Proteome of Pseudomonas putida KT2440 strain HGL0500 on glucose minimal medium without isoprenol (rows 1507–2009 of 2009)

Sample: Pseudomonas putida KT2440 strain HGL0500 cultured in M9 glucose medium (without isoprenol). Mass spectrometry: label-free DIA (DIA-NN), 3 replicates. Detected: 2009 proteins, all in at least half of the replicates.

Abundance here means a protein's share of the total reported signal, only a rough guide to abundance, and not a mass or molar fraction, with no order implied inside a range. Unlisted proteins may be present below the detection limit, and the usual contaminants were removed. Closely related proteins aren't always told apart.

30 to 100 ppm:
allA, Ureidoglycolate lyase
arcD
aspC
birA, Bifunctional ligase/repressor BirA
braE
cmoA, Carboxy-S-adenosyl-L-methionine synthase
cmoB, tRNA U34 carboxymethyltransferase
csrA, Translational regulator CsrA
ctpH, Methyl-accepting chemotaxis protein CtpH
cysZ, Sulfate transporter CysZ
czcR-I, Two component heavy metal response regulator
dadX, Alanine racemase, catabolic
dppF, ABC-type dipeptide transporter
fau, 5-formyltetrahydrofolate cyclo-ligase
fdx, 2Fe-2S ferredoxin
flgK, Flagellar hook-associated protein 1
glpK, Glycerol kinase
greB, Transcription elongation factor GreB
hrpB, ATP-dependent helicase HrpB
hscB, Co-chaperone protein HscB homolog
hsdR, Type I restriction enzyme EcoAI R protein
htpX, Protease HtpX
ispF, 2-C-methyl-D-erythritol 2,4-cyclodiphosphate synthase
lctP
lrp, Leucine-responsive regulatory protein
metY
mgtE, Magnesium transporter MgtE
mlaE, Intermembrane phospholipid transport system permease protein MlaE
mucA, Sigma factor AlgU negative regulatory protein
nadD, Probable nicotinate-nucleotide adenylyltransferase
nicR, HTH-type transcriptional repressor NicR
nnrD, ADP-dependent (S)-NAD(P)H-hydrate dehydratase
norR, DNA-binding transcriptional dual regulator (NO)
nrdR, Transcriptional repressor NrdR
opdC, Histidine-specific outer membrane porin D
pcaF
pilJ, Protein PilJ
PP_0058, 1-acyl-sn-glycerol-3-phosphate acyltransferase
PP_0063, Lipid A biosynthesis lauroyl acyltransferase
PP_0153, YjiS-like domain-containing protein
PP_0346, Heptose kinase WapQ
PP_0416, Phosphoglycolate phosphatase
PP_0509, Uncharacterized protein
PP_0550, NAD(P)-binding domain-containing protein
PP_0707, Membrane protein
PP_0886, DUF541 domain-containing protein
PP_1087, Outer membrane protein, OmpA family
PP_1395, Transcriptional regulator, AraC family
PP_1526, Beta-monoglucosyldiacylglycerol synthase
PP_1633, Quorum-sensing-regulated virulence factor
PP_1648, Uncharacterized protein
PP_1747, UPF0270 protein PP_1747
PP_2002, Enzyme
PP_2043, DUF1329 domain-containing protein
PP_2165, Response regulator
PP_2190, Uncharacterized protein
PP_2213, Acyl-CoA synthetase
PP_2306, Lipoprotein
PP_2354, histidine kinase
PP_2356, histidine kinase
PP_2806, Transcriptional regulator, TetR family
PP_2893, Translocation and assembly module TamB C-terminal domain-containing protein
PP_2930, L-serine ammonia-lyase
PP_3127, Exopolysaccharide transport protein
PP_3290, Universal stress protein family
PP_3406, Acetyltransferase, GNAT family
PP_3445, DUF1173 domain-containing protein
PP_3528, Putative aliphatic sulfonates-binding protein
PP_3738, Transcriptional regulator VanR
PP_3777, Methyltransferase domain-containing protein
PP_3822, Cytochrome c family protein
PP_4114, ATP-binding protein
PP_4146, Peptide ABC transporter, periplamic peptide-binding protein
PP_4154, Class 3 aminotransferase
PP_4197, Transcriptional regulator, GntR family
PP_4249, KANL3/Tex30 alpha/beta hydrolase-like domain-containing protein
PP_4543, N-acetyltransferase
PP_4601, Transcriptional regulator, LysR family
PP_4686, Lipoprotein
PP_4689, Heme/hemin ABC transporter, periplasmic heme/hemin-binding protein
PP_4888, Methyl-accepting chemotaxis transducer
PP_4916, Esterase
PP_4939, Glycosyltransferase family 2 protein
PP_5057, Peptidase, M23/M37 family
PP_5147, Histidinol-phosphatase
PP_5202, Cell division protein ZapA
PP_5252, Amidohydrolase 3 domain-containing protein
priA, Replication restart protein PriA
pth, Peptidyl-tRNA hydrolase
ptsN, Phosphotransferase system enzyme IIA, regulation of potassium transport
pucL, 2-oxo-4-hydroxy-4-carboxy-5-ureidoimidazoline decarboxylase
puuB, Gamma-glutamylputrescine oxidase
rarA, Replication-associated recombination protein A
rbsD, D-ribose pyranase
recD, RecBCD enzyme subunit RecD
rep, ATP-dependent DNA helicase Rep
rlmF, Ribosomal RNA large subunit methyltransferase F
rlmG, Ribosomal RNA large subunit methyltransferase G
rpmH, Large ribosomal subunit protein bL34
rsgA, Small ribosomal subunit biogenesis GTPase RsgA
rsmE, Ribosomal RNA small subunit methyltransferase E
selB, Selenocysteyl-tRNA-specific translation elongation factor
selU, tRNA 2-selenouridine synthase
tauD, Alpha-ketoglutarate-dependent taurine dioxygenase
tesA, Acyl-CoA thioesterase I/protease I/lysophospholipase L1
thiI, tRNA sulfurtransferase
tolR, Tol-Pal system protein TolR
tpm, Thiopurine S-methyltransferase
treZ, Malto-oligosyltrehalose trehalohydrolase
ttgC, Probable efflux pump outer membrane protein TtgC
uvrB, UvrABC system protein B
waaG, Lipopolysaccharide glucosyltransferase I
wbpM, Polysaccharide biosynthesis protein
xseB, Exodeoxyribonuclease 7 small subunit
ydiU, Protein nucleotidyltransferase YdiU
yjbB, Na+/Pi-cotransporter
yrfG, Purine nucleotidase

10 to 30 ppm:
aapP
aat, Leucyl/phenylalanyl-tRNA--protein transferase
acd, 3-sulfinopropanoyl-CoA desulfinase
adhB, Alcohol dehydrogenase cytochrome c subunit
amiC, N-acetylmuramoyl-L-alanine amidase AmiC
amiD, N-acetylmuramoyl-L-alanine amidase
ampC, Beta-lactamase
ampD, 1,6-anhydro-N-acetylmuramyl-L-alanine amidase AmpD
aroP-II, Aromatic amino acid transport protein
atnUDX, NUDIX hydrolase
bioF, 8-amino-7-oxononanoate synthase
bioH, Pimeloyl-[acp] methyl ester esterase
bkdB, Dihydrolipoamide acetyltransferase component of pyruvate dehydrogenase complex
calA, Coniferyl alcohol dehydrogenase
clpS, ATP-dependent Clp protease adapter protein ClpS
clsA, Cardiolipin synthase A
cobB, Hydrogenobyrinate a,c-diamide synthase
cobO, Corrinoid adenosyltransferase
copR
csiR, DNA-binding transcriptional repressor
cycA, D-alanine, beta-alanine, D-serine, glycine permease
czcC-II, Cobalt-zinc-cadmium resistance protein
davB, Tryptophan 2-monooxygenase
dedD, Cell division protein
dinG, ATP-dependent DNA helicase DinG
dnaG, DNA primase
dnaQ, DNA polymerase III subunit epsilon
dsbG, Thiol:disulfide interchange protein
envZ, histidine kinase
fadBA, 3-hydroxyacyl-CoA dehydrogenase type-2
fadD-II, Long-chain-fatty-acid--CoA ligase
fadE, Acyl-coenzyme A dehydrogenase
fdoI, Formate dehydrogenase-O, gamma subunit
fdxA, Ferredoxin 1
fis
flhF, Flagellar biosynthesis protein FlhF
folA, Dihydrofolate reductase
folB, 7,8-dihydroneopterin aldolase
folK, 2-amino-4-hydroxy-6-hydroxymethyldihydropteridine pyrophosphokinase
gacS, histidine kinase
gcvP2, Glycine dehydrogenase (decarboxylating) 2
ggt, Glutathione hydrolase proenzyme
glgE, Alpha-1,4-glucan:maltose-1-phosphate maltosyltransferase
hemA, Glutamyl-tRNA reductase
hmgR, Hmg transcriptional repressor
hmp, Flavohemoprotein
holA, DNA polymerase III subunit delta
hutU, Urocanate hydratase
ispE, 4-diphosphocytidyl-2-C-methyl-D-erythritol kinase
ivd, Isovaleryl-CoA dehydrogenase, mitochondrial
kdtA
kefA, Mechanosensitive channel protein, intermediate (Smaller, MscS-like) conductance, K+ efflux
kinB, histidine kinase
kup, Probable potassium transport system protein Kup
lgt, Phosphatidylglycerol--prolipoprotein diacylglyceryl transferase
lolB, Outer-membrane lipoprotein LolB
lolC, LolC
lolD, Lipoprotein-releasing system ATP-binding protein LolD
lolE, Lipoprotein releasing system, permease protein
malQ, 4-alpha-glucanotransferase
mdtA, Multidrug efflux transport system-putative membrane fusion protein
mexT, Transcriptional regulator MexT
miaE, tRNA 2-(methylsulfanyl)-N(6)-isopentenyladenosine(37) hydroxylase
mqo3, Probable malate:quinone oxidoreductase 3
mrcB, Penicillin-binding protein 1B
mrpD, K(+)/H(+) antiporter subunit D
mrpE, Multicomponent potassium-proton antiporter, subunit E
mscMB, Mechanosensing system component YbdG
mtnA, Methylthioribose-1-phosphate isomerase
nhaP2, K(+)/H(+) antiporter NhaP2
nth, Endonuclease III
paaZ, Oxepin-CoA hydrolase/3-oxo-5,6-dehydrosuberyl-CoA semialdehyde dehydrogenase
pcaC, 4-carboxymuconolactone decarboxylase
pcaY, Methyl-accepting chemotaxis protein PcaY
phoQ, histidine kinase
phrB
pilG, Protein PilG
pitB, Phosphate transporter
PP_0052, Beta-lactamase domain protein, putative hydrolase
PP_0064, Uncharacterized protein
PP_0086, Dodecin flavoprotein
PP_0139, Lipoprotein
PP_0140, Mce/MlaD domain-containing protein
PP_0173, Transcriptional factor-related protein
PP_0176, Efflux transporter
PP_0180, Cytochrome c family protein
PP_0203, Dipeptidase
PP_0254, Thioesterase
PP_0262, Thioesterase putative domain-containing protein
PP_0281, Amino acid ABC transporter, permease protein
PP_0319, Uncharacterized protein
PP_0347, Serine/threonine protein kinase
PP_0439, Sporulation domain-containing protein
PP_0496, Sodium/alanine symporter
PP_0521, Uncharacterized protein
PP_0582, Thiolase family protein
PP_0587, 3-phosphoglycerate kinase
PP_0588, Copper-binding chaperone
PP_0594, Transcriptional regulator, TetR family
PP_0595, Transcriptional regulator, LysR family
PP_0614, N-carbamoyl-beta-alanine amidohydrolase/allantoine amidohydrolase 1
PP_0672, cyclic-guanylate-specific phosphodiesterase
PP_0772, Metallo-beta-lactamase family protein
PP_0777, Glutathione peroxidase
PP_0908, DUF1513 domain-containing protein
PP_0918, 3-beta hydroxysteroid dehydrogenase/isomerase family protein
PP_1026, Peptidase, M23/M37 family
PP_1119, UPF0225 protein PP_1119
PP_1126, Hydrolase
PP_1201, Bacterial virulence domain-containing protein
PP_1218, Acyl-CoA thioesterase
PP_1310, Serine aminopeptidase S33 domain-containing protein
PP_1313, Transcriptional regulator, AraC family
PP_1363, Tetratricopeptide repeat protein
PP_1398, Flavin reductase like domain-containing protein
PP_1412, 3-hydroxyisobutyryl-CoA hydrolase
PP_1418, Tricarboxylate transport protein TctC
PP_1492, Chemotaxis protein CheA
PP_1497, Transcriptional regulator, TetR family
PP_1499, Flavohemoglobin expression-modulating QEGLA motif protein
PP_1510, Carboxyvinyl-carboxyphosphonate phosphorylmutase
PP_1523, Uncharacterized protein
PP_1631, AMP nucleosidase
PP_1647, DUF306 domain-containing protein
PP_1721, Phosphoserine phosphatase
PP_1737, ABC transporter
PP_1759, DSBA-like thioredoxin domain-containing protein
PP_1775, Metallo-beta-lactamase family protein
PP_1790, Acylneuraminate cytidylyltransferase
PP_1793, Glycosyl transferase, group 2 family protein
PP_1822, GST N-terminal domain-containing protein
PP_1824, Smr domain protein
PP_1927, NADPH-dependent FMN reductase ArsH
PP_1928, Arsenate reductase
PP_1941, HTH tetR-type domain-containing protein
PP_1959, Uncharacterized protein
PP_1983, PAS/PAC/GAF sensor-containing diguanylate cyclase/phosphodiesterase
PP_2015, DUF1315 family protein
PP_2103, Uncharacterized protein
PP_2124, Glycosyl transferase
PP_2153, PilZ domain-containing protein
PP_2181, Transcriptional regulator, Cro/CI family
PP_2201, Hydrolase, alpha/beta fold family
PP_2220, C4-type zinc finger protein, DksA/TraR family
PP_2296, MarR family transcriptional regulator
PP_2308, Acyl-CoA thioesterase II
PP_2330, ATP-grasp domain-containing protein
PP_2340, Fe-S protein
PP_2345, PepSY domain-containing protein
PP_2387, SGNH/GDSL hydrolase family protein
PP_2403, Chemotaxis protein CheY
PP_2436, Transcriptional regulator, LysR family
PP_2447, Peptidase C39 family protein
PP_2475, Transcriptional regulator, TetR family
PP_2484, Transcriptional regulator, ArsR family
PP_2491, ThiJ/PfpI family protein
PP_2552, DOPA decarboxylase
PP_2628, Uncharacterized ABC transporter ATP-binding protein HI_1051
PP_2683, histidine kinase
PP_2700, Glutathione-dependent peroxiredoxin
PP_2701, Transcriptional regulator, LysR family
PP_2739, Sensory box protein
PP_2740, Transcriptional regulator, MerR family
PP_2807, Phytanoyl-CoA dioxygenase
PP_2853, Transporter
PP_2884, XRE family transcriptional regulator
PP_2887, Catalase-related peroxidase
PP_2989, NADP-dependent 3-hydroxy acid dehydrogenase YdfG
PP_3024, ATP-binding protein
PP_3107, DUF1795 domain-containing protein
PP_3126, Polysaccharide exported protein
PP_3135, Glycosyl transferase
PP_3148, Glutamine synthetase
PP_3174, Oxidoreductase
PP_3300, Transcriptional regulator, tetR family
PP_3362, Transcriptional regulator, AsnC family
PP_3364, histidine kinase
PP_3441, Uncharacterized protein
PP_3484, Response regulator receiver protein
PP_3509, Bleomycin resistance protein
PP_3522, RidA family protein
PP_3534, Transcriptional regulator, LysR family
PP_3535, Glutathione hydrolase proenzyme
PP_3555, Transmembrane sensor
PP_3612, TonB-dependent receptor
PP_3627, Uncharacterized protein
PP_3646, Aldehyde dehydrogenase family protein
PP_3651, histidine kinase
PP_3663, diguanylate cyclase
PP_3671, Oxidoreductase, aldo/keto reductase family
PP_3691, DNA helicase-related protein
PP_3692, RecF/RecN/SMC N-terminal domain-containing protein
PP_3694, Restriction endonuclease type IV Mrr domain-containing protein
PP_3708, Uncharacterized protein
PP_3757, Chemotaxis protein CheY
PP_3762, Response regulator
PP_3772, Repressor protein-related protein
PP_3788, Non-ribosomal peptide synthetase
PP_3954, C4-dicarboxylate ABC transporter
PP_3960, Transcriptional regulator, TetR family
PP_4063, Long-chain-fatty-acid-CoA ligase
PP_4115, Uncharacterized protein
PP_4143, Methyltransferase type 11 domain-containing protein
PP_4148, Inner membrane ABC transporter permease protein YejB
PP_4156, Transcriptional regulator, LysR family
PP_4163, DUF4892 domain-containing protein
PP_4173, Sensory/regulatory protein RpfC
PP_4177, Pirin family protein
PP_4289, Cytochrome c domain-containing protein
PP_4306, S-adenosylmethionine-dependent methyltransferase domain-containing protein
PP_4308, Transcriptional regulator, AsnC family
PP_4331, Chemotaxis protein
PP_4345, Transcriptional regulator, GntR family
PP_4424, Uncharacterized HTH-type transcriptional regulator y4tD
PP_4428, Amino acid ABC transporter, periplasmic amino acid-binding protein
PP_4435, RidA family protein
PP_4497, Segregation and condensation protein B
PP_4503, DNA-binding response regulator
PP_4505, histidine kinase
PP_4540, Hydrolase, alpha/beta fold family
PP_4579, Transcriptional regulator, LysR family
PP_4652, Membrane protein
PP_4668, Transcriptional regulator, LysR family
PP_4681, YqcC-like domain-containing protein
PP_4764, Histone deacetylase family protein
PP_4780, Acyl-CoA dehydrogenase
PP_4834, SPFH domain/Band 7 family protein
PP_4856, ferroxidase
PP_4872, UPF0313 protein PP_4872
PP_4933, Metal ABC transporter ATPase
PP_4940, Glycosyltransferase
PP_4954, Uncharacterized protein
PP_4959, Diguanylate cyclase
PP_4961, Lipoprotein
PP_4996, Putative pre-16S rRNA nuclease
PP_5010, Polyhydroxyalkanoic acid system protein
PP_5019, Ribosomal RNA small subunit methyltransferase E
PP_5023, Putative glutamine transport system permease protein GlnP
PP_5070, ParA family protein
PP_5105, Sulfur carrier protein ThiS
PP_5157, Solute-binding protein family 3/N-terminal domain-containing protein
PP_5160, DUF2059 domain-containing protein
PP_5164, Penicillin amidase family protein
PP_5205, EVE domain-containing protein
PP_5212, Oxidoreductase, iron-sulfur-binding
PP_5226, Lipoprotein, Lppl family
PP_5259, HTH-type transcriptional regulator TrpI
PP_5330, Major facilitator family transporter
PP_5337, LysR family transcriptional regulator
prpD, 2-methylcitrate dehydratase
pstB2, Phosphate import ATP-binding protein PstB 2
puuA-II, Glutamate-putrescine ligase
pydP, PydP transporter, NCS1 nucleoside transporter family
pykF
quiC1, 3-dehydroshikimate dehydratase
rbsR, DNA-binding transcriptional repressor
recB, RecBCD enzyme subunit RecB
recC, RecBCD enzyme subunit RecC
recR, Recombination protein RecR
ribC, Riboflavin synthase
rimK, Probable alpha-L-glutamate ligase
rlmD, 23S rRNA (uracil(1939)-C(5))-methyltransferase RlmD
rlmH, Ribosomal RNA large subunit methyltransferase H
rlpA, Endolytic peptidoglycan transglycosylase RlpA
rmuC, DNA recombination limiting inversions protein
rnhA, Ribonuclease HI
rppH, RNA pyrophosphohydrolase
ruvA, Holliday junction branch migration complex subunit RuvA
soxA, Sarcosine oxidase subunit alpha
srkA, Stress response kinase A
tctD, Transcriptional regulatory protein tctD
tolA, Colicin S4 and filamentous phage transport system
treY, Maltooligosyl trehalose synthase
trmD, tRNA (guanine-N(1)-)-methyltransferase
tsaB, tRNA threonylcarbamoyladenosine biosynthesis protein TsaB
ttg2E, Toluene-tolerance protein
ttgR, Probable HTH-type transcriptional regulator TtgR
uhpA, DNA-binding response regulator UhpA
ureG, Urease accessory protein UreG
uvrC, UvrABC system protein C
xdhA, Xanthine dehydrogenase subunit XdhA
yajO, 2-carboxybenzaldehyde reductase
ybbA, ABC transporter-ATP binding subunit
ybgJ, Allophanate hydrolase subunit
yegH, Transporter
yfbS, Transporter
yfhM, Alpha-2-macroglobulin
yggW, Heme chaperone HemW
zwfB, Glucose-6-phosphate 1-dehydrogenase

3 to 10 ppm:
aacs, Acetoacetyl-coenzyme A synthetase
acsA2, Acetyl-coenzyme A synthetase 2
ahpF, Alkyl hydroperoxide reductase subunit F
catA
catB, Muconate cycloisomerase 1
cheB3, Protein-glutamate methylesterase/protein-glutamine glutaminase of group 3 operon
cheR3, Putative methyltransferase Cher3
cobT, Nicotinate-nucleotide--dimethylbenzimidazole phosphoribosyltransferase
cspD, Cold shock-like protein CspD
czrSA, Sensor protein
dgt, Deoxyguanosinetriphosphate triphosphohydrolase-like protein
emrA, Multidrug efflux transport system-membrane fusion protein
exbD, Biopolymer transport protein ExbD
flgL, Flagellar hook-associated protein FlgL
fliI, Flagellum-specific ATP synthase
fruA, protein-N(pi)-phosphohistidine--D-fructose phosphotransferase
fumC-I, Fumarate hydratase class II
gluQ, Glutamyl-Q tRNA(Asp) synthetase
hisQ, Histidine / lysine / arginine / ornithine ABC transporter-permease subunit
hutH, Histidine ammonia-lyase
lexA1, LexA repressor 1
lpxH, UDP-2,3-diacylglucosamine hydrolase
mltF, Membrane-bound lytic murein transglycosylase F
nfxB, HTH-type transcriptional regulator nfxB
pabB, aminodeoxychorismate synthase
pcaI, 3-oxoadipate CoA-transferase
phaC
PP_0144, Metalloprotease, insulinase family
PP_0280, Arginine ABC transporter permease protein ArtM
PP_0333, Retropepsin-like aspartic endopeptidase domain-containing protein
PP_0357, Glycine cleavage system transcriptional repressor
PP_0423, BPL/LPL catalytic domain-containing protein
PP_0802, Chemotaxis protein
PP_0887, histidine kinase
PP_0978, DNA polymerase III subunit chi
PP_1058, peptidoglycan glycosyltransferase
PP_1359, Membrane protein FxsA
PP_1474, TIGR02285 family protein
PP_1778, Transport permease protein
PP_1938, Uncharacterized protein
PP_2005, CN hydrolase domain-containing protein
PP_2010, Cytochrome b561
PP_2023, Glutathione S-transferase family protein
PP_2037, Aldolase
PP_2146, Helicase SNF2/RAD54 family
PP_2394, RING-type E3 ubiquitin transferase
PP_2478, Isoquinoline 1-oxidoreductase, beta subunit
PP_2507, Oxidoreductase, short-chain dehydrogenase/reductase family
PP_2907, DNA-binding response regulator
PP_2987, HTH hxlR-type domain-containing protein
PP_3104, Uncharacterized protein
PP_3108, Rhs-related protein
PP_3125, Transcriptional regulator (Cro/CI family)
PP_3133, Oxidoreductase
PP_3636, Sulfonate ABC transporter, periplasmic sulfonate-binding protein
PP_3645, L-proline amide hydrolase
PP_3669, Transcriptional regulator, LysR family
PP_3781, Oxygen-independent Coproporphyrinogen III oxidase family protein
PP_3994, tRNA 5-methylaminomethyl-2-thiouridine synthase (TusC-like)
PP_4293, Nucleoside-specific outer membrane channel protein Tsx
PP_4399, Glutamine synthetase
PP_4467, Transcriptional regulator, LysR family
PP_4521, Aerotaxis receptor
PP_4586, M61 glycyl aminopeptidase
PP_4602, Transcriptional regulator, AraC family
PP_4669, OmpA family protein
PP_4704, DUF748 domain-containing protein
PP_4754, Transcriptional regulator, TetR family
PP_4761, Hydrolase, haloacid dehalogenase-like family
PP_4860, Mannose-6-phosphate isomerase
PP_4987, Chemotaxis protein
PP_5133, DUF2868 domain-containing protein
PP_5174, Efflux membrane fusion protein, RND family
PP_5175, HlyD family secretion protein
PP_5312, SCP2 domain-containing protein
PP_5400, IrrE N-terminal-like domain-containing protein
quiA, Quinate dehydrogenase (Quinone)
recJ, Single-stranded-DNA-specific exonuclease RecJ
rnpA, Ribonuclease P protein component
sctC, Sulfur compound ABC transporter-ATP-binding subunit
sigX
ssuD, Alkanesulfonate monooxygenase
ssuE, FMN reductase (NADPH)
tnpT-II, Cointegrate resolution protein T Tn4652
tonB, Protein TonB
yegE, Diguanylate cyclase with phosphodiesterase domain
yhjG, Uncharacterized protein YhjG
yliI, Aldose sugar dehydrogenase

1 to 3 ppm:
acoB, 2-oxoisovalerate dehydrogenase subunit beta
fpvA, Outer membrane ferripyoverdine receptor FpvA, TonB-dependent
ppkB, ADP/GDP-polyphosphate phosphotransferase
PP_3237, Universal stress protein family
PP_3551, DNA-binding response regulator, LuxR family
PP_4662, ABM domain-containing protein
PP_4768, Exonuclease
PP_4824, histidine kinase
ycfJ, Regulator of flagellation